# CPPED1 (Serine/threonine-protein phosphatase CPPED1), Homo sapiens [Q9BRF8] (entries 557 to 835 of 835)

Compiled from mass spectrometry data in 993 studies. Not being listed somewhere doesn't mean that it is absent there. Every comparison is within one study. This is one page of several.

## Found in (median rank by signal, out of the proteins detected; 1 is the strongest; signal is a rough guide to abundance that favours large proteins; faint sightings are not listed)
* Huh7 cells (Homo sapiens with MERS coronavirus) — rank 3400 of 6900 (1 study)
* iPSC-derived midbrain dopaminergic neurons — rank 3400 of 6800 (2 studies, 2500 to 4400)
* iPSC-derived cardiac cells — rank 3500 of 6800 (1 study)
* HL-60 cells — rank 2900 of 4800 (2 studies, 1700 to 4100)
* brain organoids (Homo sapiens with Oropouche virus) — rank 3000 of 5200 (1 study)
* BT40 cells — rank 2900 of 4600 (1 study)
* iPSC-derived neural cells — rank 3800 of 8300 (1 study)
* NCI-H2030 cells — rank 3200 of 5600 (2 studies, 3000 to 3400)
* cardiac organoids — rank 3100 of 5200 (2 studies, 2600 to 3600)
* Capan-2 cells — rank 3000 of 4900 (1 study)
* MDA-MB-231-LM2 cells — rank 3200 of 5600 (1 study)
* SIG-M5 cells — rank 3300 of 5800 (1 study)
* iPSC-derived cortical neurons — rank 3200 of 5500 (2 studies, 2300 to 4100)
* BE(2)-C cells — rank 3200 of 5400 (2 studies, 1400 to 4900)
* aortic smooth muscle cells — rank 3100 of 5300 (1 study)
* medulloblastoma tumor — rank 3900 of 8300 (1 study)
* RC-K8 cells — rank 3800 of 7800 (1 study)
* ovarian clear cell carcinoma cells — rank 3400 of 6100 (1 study)
* BT-549 cells — rank 3700 of 7200 (2 studies, 3300 to 4100)
* pluripotent stem cell-derived neurons — rank 2800 of 4100 (1 study)
* TEX cells — rank 3600 of 6800 (1 study)
* HCC1937 cells — rank 2800 of 4100 (1 study)
* bile duct — rank 3000 of 4600 (1 study)
* trophectoderm-like cells — rank 4100 of 8600 (1 study)
* midbrain organoids — rank 3500 of 6300 (1 study)
* ERα-CALUX cells — rank 3000 of 4700 (1 study)
* fibroblasts (Homo sapiens with Human betaherpesvirus 5) — rank 3700 of 6900 (1 study)
* transplanted colon organoids — rank 3100 of 4700 (1 study)
* organotypic epidermis — rank 3600 of 6700 (1 study)
* occipital artery — rank 2900 of 4200 (1 study)
* KBM-7 cells — rank 3900 of 7500 (1 study)
* LS174T cells — rank 3500 of 6000 (1 study)
* induced hepatocytes — rank 3400 of 5900 (1 study)
* cortical organoids — rank 3100 of 4800 (1 study)
* SK-MEL-147 cells — rank 4100 of 8000 (1 study)
* H441 cells — rank 4000 of 7600 (1 study)
* Calu-3 cells (Homo sapiens with Severe acute respiratory syndrome coronavirus 2) — rank 3900 of 7400 (1 study)
* 22Rv1 cells — rank 3700 of 6300 (4 studies, 3000 to 4800)
* Calu-3 cells — rank 4000 of 7400 (1 study)
* HEK293T cells — rank 3900 of 7000 (15 studies, middle half 3500 to 4500)
* PANC-1 cells — rank 4200 of 8200 (2 studies, 3600 to 4800)
* HEK293T cells (Homo sapiens with Severe acute respiratory syndrome coronavirus 2) — rank 3400 of 5200 (1 study)
* NCI-H660 cells — rank 4600 of 9500 (1 study)
* JeKo-1 cells — rank 3500 of 5500 (1 study)
* KM12L4a cells — rank 3500 of 5600 (1 study)
* VL-17A cells — rank 3700 of 6100 (1 study)
* vertebra bone marrow — rank 3500 of 5400 (1 study)
* H4 cells — rank 3400 of 5100 (1 study)
* K029A cells — rank 3900 of 6600 (1 study)
* astrocytes (Homo sapiens with Severe acute respiratory syndrome coronavirus 2) — rank 3600 of 5600 (1 study)
* GP2d cells — rank 3800 of 6200 (1 study)
* osteosarcoma cells — rank 4100 of 7100 (1 study)
* pancreatic islets — rank 4000 of 6900 (1 study)
* differentiated neural progenitor cells — rank 3700 of 5900 (1 study)
* KM12SM cells — rank 4000 of 6700 (1 study)
* NCI-H292 cells — rank 3800 of 6000 (1 study)
* QBI-293 cells — rank 4200 of 7000 (1 study)
* colon cancer cells — rank 3900 of 6100 (1 study)
* double-positive cells — rank 3800 of 5800 (1 study)
* Hs 578T cells — rank 3900 of 5800 (1 study)
* MDA-MB-468 cells — rank 5400 of 11000 (1 study)
* EGI-1 cells — rank 4000 of 5800 (1 study)
* neural progenitor cells — rank 4500 of 7300 (3 studies, 3300 to 5200)
* neurons — rank 4000 of 5800 (1 study)
* urothelial cells (Homo sapiens with BK polyomavirus) — rank 4600 of 7500 (1 study)
* HCT116 cells — rank 4600 of 7400 (11 studies, middle half 3700 to 5400)
* OV81.2 cells — rank 4600 of 7200 (1 study)
* TIG-3 cells — rank 4400 of 6700 (1 study)
* urothelial cells — rank 4800 of 7500 (1 study)
* VCaP cells — rank 4600 of 7100 (1 study)
* A431 cells — rank 5200 of 8000 (2 studies, 5100 to 5200)
* MIA PaCa-2 cells — rank 5100 of 7800 (2 studies, 4700 to 5500)
* BLM cells — rank 5400 of 7700 (1 study)
* COR-L24 cells — rank 5700 of 8500 (1 study)
* HT-29 cells — rank 5800 of 8600 (2 studies, 5000 to 6500)

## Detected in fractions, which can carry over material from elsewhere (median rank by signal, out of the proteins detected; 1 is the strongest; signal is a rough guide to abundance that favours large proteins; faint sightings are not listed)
* hippocampus, RIPA buffer extract — rank 25 of 4200 (1 study)
* hippocampus, lysis buffer extract — rank 240 of 4300 (1 study)
* neutrophils, cytosol — rank 160 of 1500 (1 study)
* HepG2 cells, culture medium — rank 150 of 1100 (1 study)
* SW480 cells, culture medium — rank 420 of 5100 (1 study)
* monocyte-derived macrophages, culture medium — rank 180 of 930 (1 study)
* retina, lysis buffer extract — rank 480 of 4400 (1 study)
* neutrophils, neutrophil extracellular traps — rank 180 of 640 (1 study)
* bronchoalveolar lavage fluid, depleted of abundant proteins — rank 300 of 1700 (1 study)
* HUVEC, culture medium — rank 420 of 3100 (1 study)
* LS1034 cells, culture medium — rank 580 of 5700 (1 study)
* MHCC97L cells, culture medium — rank 260 of 1100 (1 study)
* pancreatic stellate cells, culture medium — rank 400 of 2100 (1 study)
* myotubes, culture medium — rank 470 of 2500 (1 study)
* foreskin fibroblasts, cytoplasm — rank 770 of 5900 (1 study)
* adipocytes, culture medium — rank 420 of 1600 (1 study)
* nasal epithelial cells, mucus — rank 670 of 4000 (1 study)
* fibroblasts, cytosol — rank 880 of 6100 (1 study)
* fibroblasts, cytosol (Homo sapiens with Murine respirovirus) — rank 930 of 5900 (1 study)
* Man-13 embryonic stem cells, culture medium — rank 630 of 2300 (1 study)
* angular gyrus, sarkosyl-insoluble fraction — rank 840 of 4000 (1 study)
* MDA-MB-231 cells, culture medium — rank 820 of 3000 (1 study)
* MDA-MB-231 cells, cytosol — rank 980 of 4200 (1 study)
* MOLM-14 cells, extracellular vesicles — rank 810 of 2800 (1 study)
* IMR-90 cells, soluble fraction — rank 1300 of 7100 (1 study)
* bronchial epithelial cells, mucus — rank 970 of 4000 (1 study)
* retina, RIPA buffer extract — rank 1100 of 4600 (1 study)
* white matter, extracellular vesicles — rank 930 of 3500 (1 study)
* neuroblastoma xenograft, plasma membrane — rank 1300 of 4400 (1 study)
* brain white matter, myelin — rank 1300 of 4600 (1 study)
* A549 cells, late endosomes (Homo sapiens with Influenza A virus) — rank 1700 of 7200 (1 study)

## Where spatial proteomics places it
* cytosol — U2OS cells, NCI-H1975 cells, NCI-H727 cells, Flp-In 293 cells, HEK293 cells, SGBS adipocytes, SGBS preadipocytes, iNeurons, CFBE41o- cells, A549 cells

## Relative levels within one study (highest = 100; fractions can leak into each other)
* kidney cancer cell lines 100, thyroid cancer cells 93, pleura cancer cell lines 54, biliary tract cancer cell lines 54, down to upper aerodigestive tract cancer cell lines 13
* SK-BR-3 cells 100, HCC1954 cells 95, HCC70 cells 93, MCF7 cells 65, down to HCC1187 cells 29
* HCC1419 cells 100, BT-20 cells 97, HCC38 cells 51, MDA-MB-157 cells 50, down to SUM149PT cells 24
* MDA-MB-231 cells 100, HCC1599 cells 49, HCC1937 cells 43, MDA-MB-468 cells 36, down to HCC2157 cells 12
* foreskin fibroblasts 100, embryoid bodies 32, induced pluripotent stem cells 28
* RKO cells 100, induced pluripotent stem cells 76, HT-29 cells 25
* foreskin fibroblasts 100, embryoid bodies 43, embryonic stem cells 36
* foreskin fibroblasts 100, embryoid bodies 44, embryonic stem cells 39
* MOLM-13 cells 100, UT-7 cells 93, OCI-AML3 cells 88, MM1 cells 61, down to HL-60 cells 7
* G-361 cells 100, SK-MEL-3 cells 80, A375 cells 75, RPMI-7951 cells 65, down to SH-4 cells 30
* COG-LL-394h cells 100, CCRF-HSB-2 cells 90, COG-LL-355h cells 74, MOLT-16 cells 70, down to SEM cells 11
* TT cells 100, COR-L24 cells 16, SU.86.86 cells 7, KYSE-270 cells 4
* 2102Ep cells 100, foreskin fibroblasts 88, embryonic stem cells 14
* HUVEC 100, iPSC-derived endothelial cells 56, induced pluripotent stem cells 7
* U2OS cells 100, HCT116 cells 34, HEK293T cells 33, RPE1 cells 6
* HepG2 cells 100, Hep3B cells 65, HuH-6 cells 38, HuH-1 cells 32, down to HLE cells 3
* K562 cells 100, NCI-H1975 cells 76, SK-MEL-2 cells 54, Jurkat cells 39, down to BLM cells 14
* colorectal cancer cell lines culture medium 100, cancer-associated fibroblasts culture medium 84, lung cancer cell lines culture medium 49, pancreatic cancer cell lines culture medium 49
* AsPC-1 cells 100, Panc 10.05 cells 40, SW1990 cells 24, HPAC cells 17, down to MIA PaCa-2 cells 4
* HepG2 cells 100, RKO cells 23, Jurkat cells 16, LNCaP cells 15, down to U2OS cells 3
* HepG2 cells 100, Hep3B cells 65, Huh-6 cells 38, HuH-1 cells 32, down to HLE cells 3
* NCI-H1975 cells culture medium 100, NCI-H23 cells culture medium 22, NCI-H1437 cells culture medium 5
* SK-OV-3 cells 100, JHOC-5 cells 67, IGROV1 cells 50, CaOV3 cells 43, down to KURAMOCHI cells 10
* red blood cells 100, reticulocytes 66, bone marrow reticulocytes 20
* fractions of neural stem cells: cytosol 100, whole 84, nucleus 33
* fractions of HEK293T cells: SEC61b-positive ER membrane vesicles 100, microsomes 41, whole 37

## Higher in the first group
* BRAF inhibitor-resistant vs sensitive A375 cells — human A375 melanoma cells — 2.1× (n=3)
* riboflavin-deficient vs 1 µM riboflavin medium, 144 h — human A375 melanoma cells — 1.5× (n=5)
* PRDX6 knockdown vs control siRNA — human A549 lung carcinoma cells — 1.6× (n=3)
* 24 h after induction vs uninduced, both DMSO vehicle — chromatin fraction of human BLaER1 cells — 3× (n=3)
* COVID-19 patients vs healthy controls — high-abundance-protein-depleted serum from adult humans — 1.5× (n=7)
* Plasmax vs DMEM culture medium — human CRL-1620 brain cancer cells — 1.6× (n=3)
* 90 days of differentiation vs undifferentiated stem cells — human neocortex-derived neuroepithelial stem cell cultures — 1.5× (n=3)
* Barrett's esophagus vs normal esophagus — esophageal biopsies from humans — 2.2× (n=5)
* cerebral amyloid angiopathy vs non-demented controls (Braak 0-3) — frontal cortex tissue homogenates from human donors — 1.6× (n=5)
* CB039 (24 h) vs DMSO — human HCT-116 colon cancer cells — 1.6× (n=4)
* MRPS27 knockout vs wild type — human HEK293 cells — 1.6× (n=4)
* hypoxia (1% O2, 1 week) vs normoxia (21% O2) — human HEK293 wild-type cells — 1.5× (n=3)
* sodium butyrate (0.5 mM, 5 days) vs undifferentiated — human HL-60 clone 15 cells — 1.7× (n=4)
* sodium butyrate plus IL-5 (5 days) vs undifferentiated — human HL-60 clone 15 cells — 1.7× (n=4)
* day 7 vs day 0 of differentiation — human imBMEP-A immortalized bone marrow erythroid progenitor cells — 1.8× (n=8)
* replicative senescent vs proliferative — NP-40-soluble fraction of human IMR90 lung fibroblasts — 1.8× (n=4)
* replicative senescent vs proliferative, both ATP-supplemented — NP-40-soluble fraction of human IMR90 lung fibroblasts — 1.9× (n=4)
* replicative senescent vs proliferative — total lysate of human IMR90 lung fibroblasts — 1.9× (n=4)
* replicative senescence vs proliferative cells — human IMR90 lung fibroblasts — 2.2× (n=4)
* replicative senescence vs proliferative — human IMR90 lung fibroblasts — 2.2× (n=4)
* replicative senescence vs proliferative, both treated with 8 uM Bortezomib for 4 h — human IMR90 lung fibroblasts — 2.2× (n=4)
* induced hepatocytes vs iPSCs, both control — induced hepatocytes differentiated from human iPSCs in culture vs human induced pluripotent stem cells — 2.4× (n=5)
* day 1 vs day 0 of neuronal differentiation — H9 human embryonic stem cells differentiating into induced neurons by NGN2 induction — 1.5× (n=2)
* day 2 vs day 0 of neuronal differentiation — H9 human embryonic stem cells differentiating into induced neurons by NGN2 induction — 2.1× (n=2)
* day 4 vs day 0 of neuronal differentiation — H9 human embryonic stem cells differentiating into induced neurons by NGN2 induction — 2× (n=2)
* day 6 vs day 0 of neuronal differentiation — H9 human embryonic stem cells differentiating into induced neurons by NGN2 induction — 1.9× (n=2); this study has 3 more such comparisons
* day 7 of neuronal induction vs undifferentiated iPSCs — human iPSC-derived cells carrying doxycycline-inducible NGN2, cultured feeder-free — 2.8× (n=3)
* day 60 vs day 5 of maturation, cTnC D65A mutant — human iPSC-derived cardiomyocytes — 4.7× (n=3)
* iPSC-derived endothelial cells (day 21) vs undifferentiated iPSCs — human iPSC-derived endothelial cells vs human induced pluripotent stem cells — 8.5× (n=3)
* day 17 of differentiation vs day 0 — human induced pluripotent stem cells differentiated into keratinocytes in culture — 2.5× (n=5)
* day 7 of neuronal differentiation vs undifferentiated iPSCs — human KOLF2.1J iPSCs differentiated into neurons in culture — 1.7× (n=5)
* day 10 of neuronal differentiation vs undifferentiated iPSCs — human KOLF2.1J iPSCs differentiated into neurons in culture — 1.9× (n=5)
* day 14 of neuronal differentiation vs undifferentiated iPSCs — human KOLF2.1J iPSCs differentiated into neurons in culture — 1.7× (n=5)
* day 21 of neuronal differentiation vs undifferentiated iPSCs — human KOLF2.1J iPSCs differentiated into neurons in culture — 1.8× (n=5)
* day 28 of neuronal differentiation vs undifferentiated iPSCs — human KOLF2.1J iPSCs differentiated into neurons in culture — 1.8× (n=5)
* day 3 vs day 0 of doxycycline-induced NGN3 differentiation — human NGN3-inducible iPSC-derived neurons (NGN3m line) differentiated in culture — 3.4× (n=3)
* day 5 vs day 0 of doxycycline-induced NGN3 differentiation — human NGN3-inducible iPSC-derived neurons (NGN3m line) differentiated in culture — 2.8× (n=3)
* day 11 of differentiation vs day 0 iPSCs — human Ff-I01 iPSCs differentiated into hepatocyte-like cells in 2D culture — 1.4× (n=3)
* day 13 of differentiation vs day 0 iPSCs — human Ff-I01 iPSCs differentiated into hepatocyte-like cells in 2D culture — 1.7× (n=3)
* day 21 of differentiation vs day 0 iPSCs — human Ff-I01 iPSCs differentiated into hepatocyte-like cells in 2D culture — 2.6× (n=3)
* apical-out suspension culture vs Matrigel culture, both in differentiation medium for 6 days — human jejunal enteroids derived from adult stem cells — 2.4× (n=4)
* pitavastatin (24 h) vs DMSO, in LacZ-expressing cells — chronically BRAF-inhibitor adapted human K029A melanoma cells — 1.4× (n=3)
* PMA vs untreated, in SNORD127-inactivated cells — human K562 cells with SNORD127 gene inactivated — 1.9× (n=3)
* PMA vs untreated, in SNORD98-inactivated cells — human K562 cells with SNORD98 gene inactivated — 1.9× (n=4)
* PMA vs untreated, in SNORD91A-inactivated cells — human K562 cells with SNORD91A gene inactivated — 1.8× (n=4)
* day 15 of differentiation vs day 0, wild type — human LUHMES cells differentiated towards neurons in culture — 4× (n=3)
* TGF-β1 (10 days) vs untreated — human MCF10A cells — 1.7× (n=2)
* palbociclib (7 days) vs DMSO, in serum-containing medium — human MDA-MB-231 breast cancer cells — 1.7× (n=2)
* palbociclib (7 days) vs DMSO, serum-free medium for the last 24 h — human MDA-MB-231 breast cancer cells — 1.7× (n=3)
* palbociclib (7 days) vs DMSO — serum-free culture medium of human MDA-MB-231 breast cancer cells — 1.5× (n=3)
* MDA-MB-231 triple-negative breast cancer cells vs non-tumorigenic MCF-10A cells — human MDA-MB-231 breast cancer cells vs human MCF-10A breast epithelial cells — 17× (n=9)
* radioresistant vs parental (radiosensitive) — human MDA-MB-231 triple-negative breast cancer cells — 2.3× (n=3)
* PMA vs untreated — human MO3.13 oligodendroglial cell line — 1.9× (n=3)
* TGFb1 (20 ng/ml, 5 h) vs untreated, both with control siRNA — conditioned medium of immortalized Duchenne muscular dystrophy human myotubes — 5.8× (n=3)
* RMC-7977 (168 h) vs DMSO — human PANC-1 pancreatic cancer cells — 2.6× (n=3)
* heterozygous USP7 knockout vs wild type, undifferentiated — human SH-SY5Y neuroblastoma cells — 1.9× (n=3)
* leiomyosarcoma vs undifferentiated pleomorphic sarcoma — formalin-fixed paraffin-embedded soft tissue sarcoma tumours from patients — 2× (n=10)
* periprosthetic joint infection vs non-infectious arthroplasty failure — sonicate fluid from arthroplasty components removed at revision surgery from people — 2.3× (n=24)
* 8 days vs 0 min of differentiation — human pluripotent stem cells differentiating into cerebral organoids — 1.6× (n=4)
* postoperative leakage vs no leakage, day 3 after surgery — postoperative abdominal drain fluid from patients after pancreatic surgery — 1.5× (n=14)
* SW620 vs SW480 cells — human SW620 colorectal adenocarcinoma cells vs human SW480 colorectal adenocarcinoma cells — 1.8× (n=3)
* PMA-differentiated M0 macrophages vs undifferentiated THP-1 monocytes — PMA-differentiated human THP-1 macrophages vs human THP-1 cells — 2.7× (n=3)
* CKD stage 5 vs healthy controls — urine of adult people — 8.9× (n=6)
* reconditioning with whole blood vs decellularized — tissue-engineered human veins — 2.7× (n=15)
* etoposide-resistant WERI-ETOR vs parental WERI-RB1 — human WERI-RB1 retinoblastoma cells — 2.3× (n=5)

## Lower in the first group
* 22Rv1 prostate cancer cells vs benign RWPE-1 cells, both in MEM — human 22Rv1 prostate cancer cells vs human RWPE-1 benign prostate epithelial cells — 1.5× (n=3)
* term vs second trimester gestation — extracellular vesicles isolated from human amniotic fluid — 1.5× (n=6)
* SARS-CoV-2 infection vs mock — primary human brain astrocytes cultured from healthy cortical tissue — 1.4× (n=3)
* HIV-1 and SARS-CoV-2 co-infection vs mock — primary human brain astrocytes cultured from healthy cortical tissue — 1.8× (n=3)
* EBV infection (2 days) vs uninfected — primary B cells isolated from human peripheral blood and cultured — 1.5× (n=3)
* EBV infection (4 days) vs uninfected — primary B cells isolated from human peripheral blood and cultured — 1.4× (n=3)
* EBV infection (7 days) vs uninfected — primary B cells isolated from human peripheral blood and cultured — 1.5× (n=3)
* EBV infection (14 days) vs uninfected — primary B cells isolated from human peripheral blood and cultured — 1.8× (n=3)
* EBV infection (28 days) vs uninfected — primary B cells isolated from human peripheral blood and cultured — 2.3× (n=3)
* ARDS vs healthy control — sorted CD14++CD16- classical blood monocytes of adults — 2.1× (n=4)
* bone marrow (immature) reticulocytes vs circulating reticulocytes — human bone marrow reticulocytes vs human circulating reticulocytes isolated from peripheral blood — 3.3× (n=4)
* 48 h after BCR stimulation vs before stimulation — primary chronic lymphocytic leukemia B cells from peripheral blood of patients, cultured ex vivo — 1.7× (n=6)
* 96 h after BCR stimulation vs before stimulation — primary chronic lymphocytic leukemia B cells from peripheral blood of patients, cultured ex vivo — 1.5× (n=6)
* FLAG-UPF3A overexpression vs wild type — human HEK293 cells — 2.7× (n=4)
* NDUFS6 knockout vs wild type — human HEK293T cells — 2× (n=3)
* ATP5PD knockout vs wild type — human HEK293T cells — 2× (n=3)
* high-dose deoxynivalenol vs DMSO vehicle — differentiated human HepaRG hepatocyte-like cells — 1.8× (n=4)
* HNF4A DNA-binding domain deletion vs wild type, at day 9 — hepatic progenitor cells (day 9 of differentiation) derived from human embryonic stem cells — 2.3× (n=4)
* HNF4A DNA-binding domain deletion vs wild type, at day 16 — immature hepatocytes (day 16 of differentiation) derived from human embryonic stem cells — 2.3× (n=4)
* HCMV infection (72 h) vs mock, in wild-type cells — human HFF-1 foreskin fibroblasts — 1.6× (n=4)
* MG132 (from 2 h after infection) vs no MG132, in vaccinia virus infection at 12 h — human HFFF-TERT fibroblasts — 1.5× (n=3)
* Torin2 (24 h) vs DMSO — human HMC3 microglial cells — 1.6× (n=3)
* imatinib-resistant ImR vs parental K562, both drug-free — human K562 chronic myeloid leukemia cells and their imatinib-resistant derivative ImR — 1.4× (n=4)
* T-cell-mediated rejection vs stable graft function control — formalin-fixed paraffin-embedded kidney transplant biopsies from patients — quantified only in stable control (n=5, technical repeats)
* lymphocyte-rich hepatocellular carcinoma vs adjacent normal tissue — formalin-fixed paraffin-embedded liver tissue from patients with hepatocellular carcinoma — 1.7× (n=13)
* alcohol-related cirrhosis vs healthy liver — RIPA-soluble protein fraction of human liver tissue — 1.9× (n=11)
* long-term estrogen-deprived (LTED) vs parental, both serum-starved and unstimulated — human MCF7 breast cancer cells — 2.5× (n=3)
* tamoxifen-resistant (TAMR) vs parental, both serum-starved and unstimulated — human MCF7 breast cancer cells — 1.8× (n=3)
* long-term estrogen-deprived (LTED) cells in their own estrogen-free medium vs parental cells in normal medium — human MCF7 breast cancer cells — 1.9× (n=3)
* long-term estrogen deprivation vs parental regular medium — human MCF7 breast cancer cells — 1.6× (n=3)
* WEHI-092 (10 µM, 24 h) vs DMSO — human MiaPaCa-2 pancreatic cancer cells — 1.8× (n=5)
* TA shRNA knockdown vs wild type (10 days) — human MKL-1 Merkel cell carcinoma cells — 1.8× (n=3)
* interferon gamma (M1 polarisation) vs M-CSF-only control — surface proteins of human monocyte-derived macrophages differentiated in culture from CD14+ blood monocytes — 1.4× (n=2)
* radioresistant OE33R vs parental radiosensitive OE33P — human OE33 oesophageal adenocarcinoma cells — 1.9× (n=4)
* day 59 duct-like organoids vs day 13 pancreatic progenitors — pancreatic cells differentiated in vitro from human embryonic stem cell line HUES8 — 1.3× (n=3)
* 500 nM brequinar (7 days) vs DMSO — human PaTu-8902 pancreatic cancer cells — 1.3× (n=3)
* long-term zinc treatment vs untreated — human PC-3 prostate cancer cells — quantified only in PC-3 control (n=3)
* PC3 prostate cancer cells vs benign RWPE-1 cells, both in MEM — human PC3 prostate cancer cells vs human RWPE-1 benign prostate epithelial cells — 1.6× (n=3)
* prostate cancer (all five grades pooled) vs benign prostatic hyperplasia — prostate tissue from men after radical prostatectomy — 2× (n=5)
* day 18 vs day 0 of neuronal induction, 3D culture — human ReNcell neural stem cells differentiated into neurons — 1.3× (n=2)
* retinoic acid (7 days) vs vehicle — human SH-SY5Y neuroblastoma cells — 1.6× (n=3)
* differentiated vs undifferentiated, wild type — human SH-SY5Y neuroblastoma cells — 1.5× (n=3)
* retinoic acid in 10% FBS for 6 days vs undifferentiated — human SH-SY5Y neuroblastoma cells — 1.7× (n=3)
* 7 days after wounding vs 1 day after wounding — full-thickness skin biopsies from leg wounds of healthy older adults — 1.7× (n=14)
* 20 nm ammonium gold nanoparticles (15 µg/mL, 24 h) vs untreated — undifferentiated human THP-1 monocytic cells — 1.6× (n=3)
* M1 polarisation (IFN-γ and LPS) vs unpolarised M0 — serum-free conditioned medium from PMA-differentiated human THP-1 macrophages — 1.6× (n=3)

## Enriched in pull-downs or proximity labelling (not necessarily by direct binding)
* GlcNAz labeling vs no GlcNAz — GlcNAz click-chemistry pull-downs from human HEK293T cells — 8.4× (n=3)
* WEL028 (1 µM, 48 h) probe pull-down vs DMSO vehicle, FES S700C knock-in — WEL028 probe streptavidin pull-downs from human HL-60 cells differentiated towards macrophages with PMA (16 nM, 48 h) — quantified only in S700C WEL028 (n=3)
* G3BP1-APEX vs NES-APEX pull-down, both with QUMA-1 and arsenate stress — streptavidin pull-downs of APEX-biotinylated proteins from tetracycline-induced human U2OS cells under sodium arsenate stress — 2.4× (n=4)

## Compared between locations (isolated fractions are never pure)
* late vs early endosomes, infected without amphotericin B — Homo sapiens A549 cells — 2.3× higher (n=3)
* blood outgrowth endothelial cells vs umbilical vein endothelial cells, both untreated — Homo sapiens — 1.7× higher (n=3)
* density fraction 4 (endo-lysosomal-enriched EVs) vs fraction 1 (plasma membrane-enriched EVs) — extracellular vesicles isolated by density gradient from postmortem brain tissue of individuals with Alzheimer's disease — 2× lower (n=8)
* density fraction 7 (mitochondria-enriched EVs) vs fraction 4 (endo-lysosomal-enriched EVs) — extracellular vesicles isolated by density gradient from postmortem brain tissue of individuals with Alzheimer's disease — 1.9× lower (n=8)
* density fraction 8 vs fraction 1 — extracellular vesicles isolated by density gradient from postmortem brain tissue of individuals with Alzheimer's disease — 4× lower (n=5)
* nucleus vs cytosol, resting cells — Homo sapiens CD4+ T cells — 5.4× lower (n=3)
* membrane/organelle fraction vs cytosol, resting cells — Homo sapiens CD4+ T cells — 3.7× lower (n=3)
* isolated cerebral vessels vs bulk cortical tissue — cortical brain tissue of healthy adult humans — 3.3× lower (n=4)
* cultured fibroblasts vs cultured keratinocytes — Homo sapiens — 15× higher (n=5)
* supermeres vs extracellular vesicle pellet, 2D culture — conditioned medium of human DiFi colorectal cancer cells — quantified only in Supermere 2D (n=3)
* embryonic stem cells vs foreskin fibroblasts — Homo sapiens — 5.5× lower (n=3)
* FOXJ1-positive vs FOXJ1-negative epithelium — laser-microdissected epithelial cells from human fallopian tube lesions and high-grade serous carcinoma — 1.5× lower (n=25)
* fibroblasts vs iPSCs — Homo sapiens — 3.3× higher (n=3)
* foreskin fibroblasts vs H9 embryonic stem cells — Homo sapiens — 2.7× higher (n=3)
* foreskin fibroblasts vs HS980 embryonic stem cells — Homo sapiens — 2.5× higher (n=3)
* nuclear fraction vs cytoplasmic fraction — Homo sapiens HEK293F cells — 2.6× lower (n=4)
* HepG2 cells vs PH5CH hepatocytes — Homo sapiens — 10× higher (n=3)
* HT-29 cells vs iPSCs — Homo sapiens — 3× lower (n=3)
* Huh-7 Lunet hepatoma cells vs HEK293 cells — Homo sapiens — 3.2× higher (n=4)
* HUVECs vs iPSCs — Homo sapiens — 10× higher (n=3)
* hiPS cells vs HEK293 cells, both carrying inducible KRAB-dCas9 — Homo sapiens — 8.2× higher (n=3)
* KURAMOCHI vs OVSAHO cells — Homo sapiens — 4.3× lower (n=6)
* KURAMOCHI vs NIHOVCAR3 cells — Homo sapiens — 3× lower (n=6)
* KURAMOCHI vs CAOV3 cells — Homo sapiens — 4.5× lower (n=6)
* low-density vs normal-density neutrophils, both from G-CSF-treated donors — Homo sapiens — 5.7× lower (n=6)
* monocytes vs CD8+ T cells — Homo sapiens — 14× higher (n=4)
* nucleus vs whole cell input — human neural stem cells — 2.6× lower (n=4)
* nucleus vs cytosol — human neural stem cells — 3.1× lower (n=4)
* stroma vs tumor epithelium — Homo sapiens — 2.1× higher (n=15)
* RKO cells vs iPSCs — Homo sapiens — 1.3× higher (n=3)
* visceral vs subcutaneous adipose tissue — Homo sapiens — 1.9× lower (n=32)
* white matter vs cortex in control brain — laser-microdissected formalin-fixed post-mortem human brain tissue — 4.8× higher (n=3)